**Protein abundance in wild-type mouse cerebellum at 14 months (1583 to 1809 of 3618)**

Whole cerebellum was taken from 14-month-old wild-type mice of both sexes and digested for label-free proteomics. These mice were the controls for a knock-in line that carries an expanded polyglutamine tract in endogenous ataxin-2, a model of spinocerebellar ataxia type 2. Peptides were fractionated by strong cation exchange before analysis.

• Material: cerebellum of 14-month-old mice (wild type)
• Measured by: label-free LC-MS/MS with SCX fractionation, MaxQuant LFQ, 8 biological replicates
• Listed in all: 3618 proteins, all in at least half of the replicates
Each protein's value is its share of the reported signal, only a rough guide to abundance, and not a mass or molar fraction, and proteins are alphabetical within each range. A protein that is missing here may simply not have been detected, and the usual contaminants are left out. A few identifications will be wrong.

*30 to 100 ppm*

• Abhd12
• Ablim3
• Acaa1a/Acaa1b
• Acot11
• Adprs
• Agfg1
• Aip
• Alcam
• Amer2
• Ampd2
• Anxa2
• Apmap
• Apoh
• Araf
• Arf4
• Arhgap1
• Arhgdib
• Arl6ip5
• Armc1
• Atp1a4
• Atxn2l
• Bclaf1
• Bles03
• Btf3l4
• Cab39
• Cacna2d2
• Cald1
• Camkk2
• Capn1
• Cfap36
• Cfb
• Chd4
• Chl1
• Chordc1
• Ckap4
• Ckap5
• Clip1
• Clip2
• Clybl
• Coa3
• Copb2
• Cops5
• Cpe
• Csde1
• Csk
• Cstf2
• Cyb5a
• Cyb5r1
• Dhrs1
• Dlgap4
• Dnajb1
• Dnajb11
• Dpp3
• Edf1
• Eif3i
• Eif3j1
• Eml1
• Enah
• Endog
• Etf1
• Exog
• Fermt2
• Fkbp3
• Flot1
• Fn3krp
• Gaa
• Gfm1
• Ggt7
• Git2
• Glipr2
• Gnpda2
• Gps1
• Grcc10
• Gria4
• Grid2ip
• Grm2
• Gstz1
• Hddc3
• Hexb
• Hmgn5
• Hnrnph3
• Hopx
• Hsd17b12
• Hsdl2
• Hspg2
• Inpp5j
• Itch
• Kcna2
• Kcnd2
• Kcnip4
• Kcnt1
• Kif2a
• Lancl2
• Lgi2
• Lrpap1
• Lrrc57
• Macrod1
• Map2k6
• Map7d1
• Mapk10
• Mapk8ip3
• Mbnl2
• Me1
• Me2
• Mff
• Micu1
• Mpi
• Msi2
• Mtap
• Mtfr1l
• Mtss1
• Mvp
• Myh11
• Myo6
• Ncs1
• Ndel1
• Nfs1
• Nit2
• Nlgn2
• Nmt1
• Nop56
• Nrxn3
• Nucb1
• Nudt3
• Numa1
• Ociad1
• Ogt
• Oxsr1
• Pacs1
• Patj
• Pcyox1
• Pex5l
• Pfdn4
• Pgam2
• Pgm2l1
• Pkp4
• Plcl1
• Plekhb1
• Plekho2
• Plxnb2
• Pnp
• Polr2m
• Ppif
• Ppil1
• Ppm1b
• Ppp1r9b
• Ppp3cb
• Prepl
• Prkar1b
• Prmt5
• Prph
• Prps1
• Prpsap2
• Prrc2a
• Prrc2c
• Psmb2
• Psmd14
• Psmd3
• Psmd9
• Psme1
• Pspc1
• Ptgr2
• Qki
• Rab35
• Rab3gap1
• Rapgef4
• Rars1
• Rb1cc1
• Rbm42
• Reep2
• Rgs7
• Rims4
• Rnf214
• Rnpep
• Rpl32
• Rpn2
• Rps10
• Rps6ka5
• Rrbp1
• Ruvbl1
• Sae1
• Scai
• Scamp3
• Sec14l2
• Sec24c
• Sephs1
• Sez6l2
• Sf3a3
• Sf3b3
• Sf3b4
• Sgtb
• Slc6a17
• Smarca2
• Smarca5
• Snrnp200
• Snx3
• Srm
• Srrt
• Srsf5
• Stxbp5l
• Svip
• Tagln
• Tars1
• Tcerg1
• Tecr
• Tfam
• Tjp1
• Tmem263
• Tmem35a
• Tmem65
• Tmx2
• Tmx3
• Tom1
• Tpd52
• Trim3
• Tsnax
• Ttc1
• Ubfd1
• Ubr4
• Ubxn6
• Unc13a
• Uqcc2
• Uso1
• Usp9x
• Xpnpep1
• Zfr
• Znf512